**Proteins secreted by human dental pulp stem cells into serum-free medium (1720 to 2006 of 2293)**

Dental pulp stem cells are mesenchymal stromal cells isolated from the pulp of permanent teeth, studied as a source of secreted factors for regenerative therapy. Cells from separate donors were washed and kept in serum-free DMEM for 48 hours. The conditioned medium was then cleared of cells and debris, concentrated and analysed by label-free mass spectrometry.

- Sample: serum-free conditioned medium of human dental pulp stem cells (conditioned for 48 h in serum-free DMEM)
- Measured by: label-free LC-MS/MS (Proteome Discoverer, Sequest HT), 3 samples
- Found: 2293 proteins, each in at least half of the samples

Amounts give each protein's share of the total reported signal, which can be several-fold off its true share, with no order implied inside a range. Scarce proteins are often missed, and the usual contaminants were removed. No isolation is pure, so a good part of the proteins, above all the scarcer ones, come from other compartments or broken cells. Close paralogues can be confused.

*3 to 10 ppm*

| Symbol | Description | Usual location |
| --- | --- | --- |
| AAMDC | Mth938 domain-containing protein | cytoplasm |
| ABHD11 | sn-1-specific diacylglycerol lipase ABHD11 | mitochondrion |
| ABHD14A | Protein ABHD14A | cytoplasm and membrane |
| ACAT1 | Acetyl-CoA acetyltransferase, mitochondrial | mitochondrion |
| ACBD3 | Golgi resident protein GCP60 | Golgi and mitochondrion |
| ACOT1 | Acyl-coenzyme A thioesterase 1 | cytoplasm and cytosol |
| ACP2 | Lysosomal acid phosphatase | lysosome |
| ACY1 | Aminoacylase-1 | cytoplasm |
| ADA | Adenosine deaminase | cell membrane and cell junction |
| ADAMTS13 | A disintegrin and metalloproteinase with thrombospondin motifs 13 | secreted |
| AGFG1 | Arf-GAP domain and FG repeat-containing protein 1 | nucleus and cytoplasmic vesicle |
| AIP | AH receptor-interacting protein | cytoplasm |
| AMPH | Amphiphysin | cytoplasmic vesicle and secretory vesicle |
| AP1S1 | AP-1 complex subunit sigma-1A | Golgi and cytoplasmic vesicle membrane |
| AP1S2 | AP-1 complex subunit sigma-2 | Golgi and cytoplasmic vesicle membrane |
| APIP | Methylthioribulose-1-phosphate dehydratase | cytoplasm |
| APPL1 | DCC-interacting protein 13-alpha | early endosome membrane and nucleus |
| ARHGDIB | Rho GDP-dissociation inhibitor 2 | cytoplasm and cytosol |
| ARL6IP5 | PRA1 family protein 3 | endoplasmic reticulum and cell membrane |
| ASPN | Asporin | secreted and extracellular space |
| ATP5IF1 | ATPase inhibitor, mitochondrial | mitochondrion |
| ATXN10 | Ataxin-10 | cytoplasm and perinuclear region |
| B3GNT2 | N-acetyllactosaminide beta-1,3-N-acetylglucosaminyltransferase 2 | Golgi |
| BCAM | Basal cell adhesion molecule | cell membrane |
| BCAP31 | B-cell receptor-associated protein 31 | endoplasmic reticulum |
| BCCIP | BRCA2 and CDKN1A-interacting protein | nucleus and cytoplasm |
| BID | BH3-interacting domain death agonist | cytoplasm and mitochondrion |
| BIN1 | Myc box-dependent-interacting protein 1 | nucleus and cytoplasm |
| C2 | Complement C2 | secreted and cell surface |
| CAMK2D | Calcium/calmodulin-dependent protein kinase type II subunit delta | cell membrane and sarcolemma |
| CBFB | Core-binding factor subunit beta | nucleus |
| CBL | E3 ubiquitin-protein ligase CBL | cytoplasm and cell membrane |
| CBLN2 | Cerebellin-2 | secreted |
| CBX5 | Chromobox protein homolog 5 | nucleus and chromosome |
| CCAR1 | Cell division cycle and apoptosis regulator protein 1 | cytoplasm and perinuclear region |
| CCN4 | CCN family member 4 | secreted |
| CCS | Copper chaperone for superoxide dismutase | cytoplasm |
| CDK5RAP3 | CDK5 regulatory subunit-associated protein 3 | endoplasmic reticulum and cytoplasm |
| CDKN2C | Cyclin-dependent kinase 4 inhibitor C |  |
| CEP170 | Centrosomal protein of 170 kDa | cytoplasm and cytoskeleton |
| CHMP2A | Charged multivesicular body protein 2a | late endosome membrane and nucleus |
| CHMP4B | Charged multivesicular body protein 4b | cytoplasm and cytosol |
| CHST11 | Carbohydrate sulfotransferase 11 | Golgi |
| CNOT3 | CCR4-NOT transcription complex subunit 3 | cytoplasm and nucleus |
| CNPY3 | Protein canopy homolog 3 | endoplasmic reticulum |
| CNTN3 | Contactin-3 | cell membrane |
| COPS8 | COP9 signalosome complex subunit 8 | cytoplasm and nucleus |
| CPZ | Carboxypeptidase Z | secreted and extracellular space |
| CRELD2 | Protein disulfide isomerase CRELD2 | endoplasmic reticulum |
| CRYZL1 | Quinone oxidoreductase-like protein 1 | early endosome |
| CSE1L | Exportin-2 | cytoplasm and nucleus |
| CSNK2A1 | Casein kinase II subunit alpha | nucleus |
| CSTF2 | Cleavage stimulation factor subunit 2 | nucleus |
| CSTF3 | Cleavage stimulation factor subunit 3 | nucleus |
| CTNND1 | Catenin delta-1 | cell junction and adherens junction |
| CTPS1 | CTP synthase 1 | cytoplasm and cytosol |
| CUL2 | Cullin-2 | nucleus |
| CUL3 | Cullin-3 | nucleus and Golgi |
| CUL4B | Cullin-4B | cytoplasm and nucleus |
| DAB2 | Disabled homolog 2 | cytoplasm and cytoplasmic vesicle |
| DCBLD1 | Discoidin, CUB and LCCL domain-containing protein 1 | membrane |
| DCTN3 | Dynactin subunit 3 | cytoplasm and cytoskeleton |
| DCTPP1 | dCTP pyrophosphatase 1 | mitochondrion and nucleus |
| DDB2 | DNA damage-binding protein 2 | nucleus and chromosome |
| DNAJB1 | DnaJ homolog subfamily B member 1 | cytoplasm and nucleus |
| DNAJC10 | DnaJ homolog subfamily C member 10 | endoplasmic reticulum |
| DNM1L | Dynamin-1-like protein | cytoplasm and cytosol |
| DPP7 | Dipeptidyl peptidase 2 | lysosome and cytoplasmic vesicle |
| DPY30 | Protein dpy-30 homolog | nucleus and Golgi |
| ECHDC1 | Ethylmalonyl-CoA decarboxylase | cytoplasm and cytosol |
| EFNB1 | Ephrin-B1 | cell membrane and membrane raft |
| EIF4G2 | Eukaryotic translation initiation factor 4 gamma 2 |  |
| EIF4G3 | Eukaryotic translation initiation factor 4 gamma 3 |  |
| EIF5B | Eukaryotic translation initiation factor 5B | cytoplasm |
| ENY2 | Transcription and mRNA export factor ENY2 | nucleus and nucleoplasm |
| EPB41L2 | Band 4.1-like protein 2 | cytoplasm and cytoskeleton |
| EPN1 | Epsin-1 | cytoplasm and cell membrane |
| EXOSC2 | Exosome complex component RRP4 | cytoplasm and nucleus |
| EXOSC7 | Exosome complex component RRP42 | nucleus and nucleolus |
| FAF1 | FAS-associated factor 1 | nucleus |
| FAM20A | Pseudokinase FAM20A | secreted and Golgi |
| FLRT2 | Leucine-rich repeat transmembrane protein FLRT2 | cell membrane and endoplasmic reticulum |
| FN3KRP | Ketosamine-3-kinase |  |
| FTO | Alpha-ketoglutarate-dependent dioxygenase FTO | nucleus and cytoplasm |
| FUBP3 | Far upstream element-binding protein 3 | nucleus |
| FZD6 | Frizzled-6 | membrane and cell membrane |
| GART | Trifunctional purine biosynthetic protein adenosine-3 |  |
| GFUS | GDP-L-fucose synthase |  |
| GIT2 | ARF GTPase-activating protein GIT2 |  |
| GMPR2 | GMP reductase 2 |  |
| GOLGA3 | Golgin subfamily A member 3 | cytoplasm and Golgi |
| GPX3 | Glutathione peroxidase 3 | secreted |
| GREM2 | Gremlin-2 | secreted |
| GRHPR | Glyoxylate reductase/hydroxypyruvate reductase |  |
| GSTT1 | Glutathione S-transferase theta-1 | cytoplasm |
| GTF2F2 | General transcription factor IIF subunit 2 | nucleus |
| GTF2I | General transcription factor II-I | cytoplasm and nucleus |
| GUSB | Beta-glucuronidase | lysosome |
| H2AZ2 | Histone H2A.V | nucleus and chromosome |
| HAPLN3 | Hyaluronan and proteoglycan link protein 3 | secreted and extracellular space |
| HLA-B | HLA class I histocompatibility antigen, B alpha chain | cell membrane and endoplasmic reticulum |
| HMOX2 | Heme oxygenase 2 | microsome membrane and endoplasmic reticulum |
| HNRNPA0 | Heterogeneous nuclear ribonucleoprotein A0 | nucleus |
| HP1BP3 | Heterochromatin protein 1-binding protein 3 | nucleus and chromosome |
| HUWE1 | E3 ubiquitin-protein ligase HUWE1 | cytoplasm and nucleus |
| HYI | Putative hydroxypyruvate isomerase |  |
| IDE | Insulin-degrading enzyme | cytoplasm and cytosol |
| IDH2 | Isocitrate dehydrogenase [NADP], mitochondrial | mitochondrion |
| INF2 | Inverted formin-2 | cytoplasm and perinuclear region |
| INPP1 | Inositol polyphosphate 1-phosphatase |  |
| ISOC1 | Isochorismatase domain-containing protein 1 |  |
| KANK1 | KN motif and ankyrin repeat domain-containing protein 1 | cytoplasm and cell cortex |
| KIRREL1 | Kin of IRRE-like protein 1 | cell membrane |
| KRAS | GTPase KRas | cell membrane and endomembrane system |
| KRT20 | Keratin, type I cytoskeletal 20 | cytoplasm |
| LAMTOR3 | Ragulator complex protein LAMTOR3 | late endosome membrane |
| LARP1 | La-related protein 1 | cytoplasm and cytoplasmic granule |
| LCP1 | Plastin-2 | cytoplasm and cytoskeleton |
| LRRC17 | Leucine-rich repeat-containing protein 17 | secreted and extracellular space |
| MARS1 | Methionine--tRNA ligase, cytoplasmic | cytoplasm and cytosol |
| MAVS | Mitochondrial antiviral-signaling protein | mitochondrion and peroxisome |
| MCM4 | DNA replication licensing factor MCM4 | nucleus and chromosome |
| MDP1 | Magnesium-dependent phosphatase 1 |  |
| MET | Hepatocyte growth factor receptor | membrane and secreted |
| MGAT2 | Alpha-1,6-mannosyl-glycoprotein 2-beta-N-acetylglucosaminyltransferase | Golgi |
| MOB1B | MOB kinase activator 1B | cytoplasm and nucleus |
| NAA15 | N-alpha-acetyltransferase 15, NatA auxiliary subunit | cytoplasm and nucleus |
| NAA50 | N-alpha-acetyltransferase 50 | cytoplasm and nucleus |
| NAXE | NAD(P)H-hydrate epimerase | mitochondrion and secreted |
| NIT2 | Omega-amidase NIT2 | cytoplasm |
| NNMT | Nicotinamide N-methyltransferase | cytoplasm |
| NOLC1 | Nucleolar and coiled-body phosphoprotein 1 | nucleus and nucleolus |
| NPEPL1 | Probable aminopeptidase NPEPL1 |  |
| NQO2 | Ribosyldihydronicotinamide dehydrogenase [quinone] | cytoplasm |
| NUP62 | Nuclear pore glycoprotein p62 | nucleus and nuclear pore complex |
| OLFM2 | Noelin-2 | secreted and synapse |
| OPTN | Optineurin | cytoplasm and perinuclear region |
| PAIP1 | Polyadenylate-binding protein-interacting protein 1 | cytoplasm |
| PAWR | PRKC apoptosis WT1 regulator protein | cytoplasm and nucleus |
| PCDHGB7 | Protocadherin gamma-B7 | cell membrane |
| PDCL3 | Phosducin-like protein 3 | cytoplasm and perinuclear region |
| PDLIM2 | PDZ and LIM domain protein 2 | cytoplasm and nucleus |
| PEF1 | Peflin | cytoplasm and endoplasmic reticulum |
| PFDN1 | Prefoldin subunit 1 |  |
| PLPBP | Pyridoxal phosphate homeostasis protein |  |
| PLRG1 | Pleiotropic regulator 1 | nucleus |
| POLR2D | DNA-directed RNA polymerase II subunit RPB4 | nucleus |
| PPFIBP1 | Liprin-beta-1 | cytoplasm and cell cortex |
| PPIE | Peptidyl-prolyl cis-trans isomerase E | nucleus |
| PPM1A | Protein phosphatase 1A | nucleus and cytoplasm |
| PPP1CB | Serine/threonine-protein phosphatase PP1-beta catalytic subunit | cytoplasm and nucleus |
| PPP1R18 | Phostensin | cytoplasm and cytoskeleton |
| PPP5C | Serine/threonine-protein phosphatase 5 | nucleus and cytoplasm |
| PPP6C | Serine/threonine-protein phosphatase 6 catalytic subunit | mitochondrion and cytoplasm |
| PREP | Prolyl endopeptidase | cytoplasm |
| PRMT5 | Protein arginine N-methyltransferase 5 | cytoplasm and nucleus |
| PRPS2 | Ribose-phosphate pyrophosphokinase 2 |  |
| PSMF1 | Proteasome inhibitor PI31 subunit | cytoplasm and endoplasmic reticulum |
| PSMG3 | Proteasome assembly chaperone 3 |  |
| PTPRM | Receptor-type tyrosine-protein phosphatase mu | cell membrane |
| PTRHD1 | Putative peptidyl-tRNA hydrolase PTRHD1 |  |
| RAB2B | Ras-related protein Rab-2B | cell membrane and endoplasmic reticulum |
| RABIF | Guanine nucleotide exchange factor MSS4 |  |
| RALY | RNA-binding protein Raly | nucleus |
| RBBP9 | Serine hydrolase RBBP9 |  |
| RBM25 | RNA-binding protein 25 | nucleus and cytoplasm |
| RBMXL1 | RNA binding motif protein, X-linked-like-1 | nucleus |
| REPS1 | RalBP1-associated Eps domain-containing protein 1 | membrane and clathrin-coated pit |
| RIDA | 2-iminobutanoate/2-iminopropanoate deaminase | cytoplasm and nucleus |
| RPL10 | Large ribosomal subunit protein uL16 | cytoplasm |
| RPL18A | Large ribosomal subunit protein eL20 | cytoplasm |
| RPL21 | Large ribosomal subunit protein eL21 | cytoplasm and cytosol |
| RPL27A | Large ribosomal subunit protein uL15 | cytoplasm |
| RPL28 | Large ribosomal subunit protein eL28 | cytoplasm |
| RPL38 | Large ribosomal subunit protein eL38 | cytoplasm |
| RPS15 | Small ribosomal subunit protein uS19 | cytoplasm |
| RPS23 | Small ribosomal subunit protein uS12 | cytoplasm and cytosol |
| RRAS | Ras-related protein R-Ras | cell membrane |
| RRAS2 | Ras-related protein R-Ras2 | cell membrane and Golgi |
| RWDD1 | RWD domain-containing protein 1 |  |
| SCRN3 | Secernin-3 |  |
| SDF2 | Stromal cell-derived factor 2 | secreted |
| SEC23IP | SEC23-interacting protein | cytoplasmic vesicle and copii-coated vesicle membrane |
| SELENOP | Selenoprotein P | secreted |
| SEMA3C | Semaphorin-3C | secreted |
| SERF2 | Small EDRK-rich factor 2 |  |
| SETD7 | Histone-lysine N-methyltransferase SETD7 | nucleus and chromosome |
| SH2D4A | SH2 domain-containing protein 4A | cytoplasm |
| SH3GL1 | Endophilin-A2 | cytoplasm and early endosome membrane |
| SH3KBP1 | SH3 domain-containing kinase-binding protein 1 | cytoplasm and cytoskeleton |
| SLK | STE20-like serine/threonine-protein kinase | cytoplasm |
| SMARCE1 | SWI/SNF-related matrix-associated actin-dependent regulator of chromatin subfamily E member 1 | nucleus |
| SNAPIN | SNARE-associated protein Snapin | membrane and cytoplasm |
| SNRPB2 | U2 small nuclear ribonucleoprotein B'' | nucleus |
| SNX1 | Sorting nexin-1 | endosome membrane and Golgi |
| SRRM1 | Serine/arginine repetitive matrix protein 1 | nucleus |
| STK24 | Serine/threonine-protein kinase 24 | cytoplasm and nucleus |
| STOM | Stomatin | cell membrane and cytoplasm |
| SUPT5H | Transcription elongation factor SPT5 | nucleus |
| SUPT6H | Transcription elongation factor SPT6 | nucleus |
| SYNC | Syncoilin | cytoplasm and perinuclear region |
| TATDN1 | Deoxyribonuclease TATDN1 | nucleus |
| TCERG1 | Transcription elongation regulator 1 | nucleus |
| TGM2 | Protein-glutamine gamma-glutamyltransferase 2 | cytoplasm and cytosol |
| THUMPD1 | THUMP domain-containing protein 1 |  |
| TIA1 | Cytotoxic granule associated RNA binding protein TIA1 | nucleus and cytoplasm |
| TIGAR | Fructose-2,6-bisphosphatase TIGAR | cytoplasm and nucleus |
| TKFC | Triokinase/FMN cyclase |  |
| TNS1 | Tensin-1 | cell surface and cell junction |
| TP53BP1 | TP53-binding protein 1 | nucleus and chromosome |
| TRA2B | Transformer-2 protein homolog beta | nucleus |
| TUBB2A | Tubulin beta-2A chain | cytoplasm and cytoskeleton |
| TXLNA | Alpha-taxilin |  |
| UBA6 | Ubiquitin-like modifier-activating enzyme 6 |  |
| UBE2H | Ubiquitin-conjugating enzyme E2 H |  |
| UBE2M | NEDD8-conjugating enzyme Ubc12 |  |
| UBXN1 | UBX domain-containing protein 1 | cytoplasm |
| VDAC1 | Non-selective voltage-gated ion channel VDAC1 | mitochondrion and cell membrane |
| VPS28 | Vacuolar protein sorting-associated protein 28 homolog | cell membrane and late endosome membrane |
| VPS37B | Vacuolar protein sorting-associated protein 37B | late endosome membrane |
| VWA1 | von Willebrand factor A domain-containing protein 1 | secreted and extracellular space |
| WDR12 | Ribosome biogenesis protein WDR12 | nucleus and nucleolus |
| WDR26 | WD repeat-containing protein 26 | cytoplasm and nucleus |
| WDR5 | WD repeat-containing protein 5 | nucleus |
| WNT5B | Protein Wnt-5b | secreted and extracellular space |
| XRN2 | 5'-3' exoribonuclease 2 | nucleus and nucleolus |
| YTHDF3 | YTH domain-containing family protein 3 | cytoplasm and cytosol |
| ZPR1 | Zinc finger protein ZPR1 | nucleus and nucleolus |

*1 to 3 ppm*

| Symbol | Name | Usual location |
| --- | --- | --- |
| AGA | N(4)-(beta-N-acetylglucosaminyl)-L-asparaginase | lysosome |
| AP3M2 | AP-3 complex subunit mu-2 | Golgi and cytoplasmic vesicle membrane |
| BCLAF1 | Bcl-2-associated transcription factor 1 | cytoplasm and nucleus |
| BICD2 | Protein bicaudal D homolog 2 | Golgi and cytoplasm |
| BMP4 | Bone morphogenetic protein 4 | secreted and extracellular space |
| CES1 | Liver carboxylesterase 1 | endoplasmic reticulum and cytoplasm |
| CHRD | Chordin | secreted |
| COPZ2 | Coatomer subunit zeta-2 | cytoplasm and endoplasmic reticulum |
| CPD | Carboxypeptidase D | cell membrane |
| CSGALNACT1 | Chondroitin sulfate N-acetylgalactosaminyltransferase 1 | Golgi |
| CYB5R2 | NADH-cytochrome b5 reductase 2 |  |
| DCBLD2 | Discoidin, CUB and LCCL domain-containing protein 2 | membrane |
| DNAJA1 | DnaJ homolog subfamily A member 1 | membrane and cytoplasm |
| ECE1 | Endothelin-converting enzyme 1 | cell membrane |
| EIF4A3 | Eukaryotic initiation factor 4A-III | nucleus and cytoplasm |
| FABP3 | Fatty acid-binding protein, heart | cytoplasm |
| FLII | Protein flightless-1 homolog | nucleus and cytoplasm |
| FXR1 | RNA-binding protein FXR1 | cytoplasm and cytoplasmic ribonucleoprotein granule |
| GALC | Galactocerebrosidase | lysosome |
| GNA11 | Guanine nucleotide-binding protein subunit alpha-11 | cell membrane and cytoplasm |
| GSTM3 | Glutathione S-transferase Mu 3 | cytoplasm |
| HABP2 | Factor VII-activating protease | secreted |
| HBS1L | HBS1-like protein | cytoplasm |
| HDAC2 | Histone deacetylase 2 | nucleus and cytoplasm |
| HPCAL1 | Hippocalcin-like protein 1 | membrane |
| HSD17B4 | Peroxisomal multifunctional enzyme type 2 | peroxisome |
| HSPA2 | Heat shock-related 70 kDa protein 2 | cytoplasm and cytoskeleton |
| IARS1 | Isoleucine--tRNA ligase, cytoplasmic | cytoplasm and cytosol |
| MAN1C1 | Mannosyl-oligosaccharide 1,2-alpha-mannosidase IC | Golgi |
| MAP2K2 | Dual specificity mitogen-activated protein kinase kinase 2 | cytoplasm and membrane |
| MBNL2 | Muscleblind-like protein 2 | nucleus and cytoplasm |
| MCRIP1 | Mapk-regulated corepressor-interacting protein 1 | nucleus and cytoplasm |
| MEMO1 | Protein MEMO1 |  |
| MRI1 | Methylthioribose-1-phosphate isomerase | nucleus and cytoplasm |
| MTA2 | Metastasis-associated protein MTA2 | nucleus |
| NPTN | Neuroplastin | cell membrane and postsynaptic density |
| NSF | Vesicle-fusing ATPase | cytoplasm |
| OGA | Protein O-GlcNAcase | nucleus and cytoplasm |
| PEX19 | Peroxisomal biogenesis factor 19 | cytoplasm and peroxisome |
| POMK | Protein O-mannose kinase | endoplasmic reticulum |
| PPWD1 | Peptidylprolyl isomerase domain and WD repeat-containing protein 1 | nucleus |
| PRP4K | Serine/threonine-protein kinase PRP4 homolog | nucleus and chromosome |
| PSPC1 | Paraspeckle component 1 | nucleus and nucleolus |
| PYM1 | Partner of Y14 and mago | cytoplasm and nucleus |
| RAB11FIP5 | Rab11 family-interacting protein 5 | cytoplasm and recycling endosome membrane |
| RPL8 | Large ribosomal subunit protein uL2 | cytoplasm |
| SART3 | Spliceosome associated factor 3, U4/U6 recycling protein | nucleus and nucleoplasm |
| SMAD4 | Mothers against decapentaplegic homolog 4 | cytoplasm and nucleus |
| SNTB1 | Beta-1-syntrophin | cell membrane and sarcolemma |
| SP100 | Nuclear autoantigen Sp-100 | nucleus and pml body |
| SPECC1L | Cytospin-A | cytoplasm and cytoskeleton |
| SRRM2 | Serine/arginine repetitive matrix protein 2 | nucleus |
| SUMF1 | Formylglycine-generating enzyme | endoplasmic reticulum |
| SYNM | Synemin | cytoplasm and cytoskeleton |
| TACC1 | Transforming acidic coiled-coil-containing protein 1 | cytoplasm and nucleus |
| TBCC | Tubulin-specific chaperone C | cytoplasm |
| TMEM130 | Transmembrane protein 130 | Golgi |
| TOM1 | Target of Myb1 membrane trafficking protein | cytoplasm and endosome membrane |
| TYMP | Thymidine phosphorylase |  |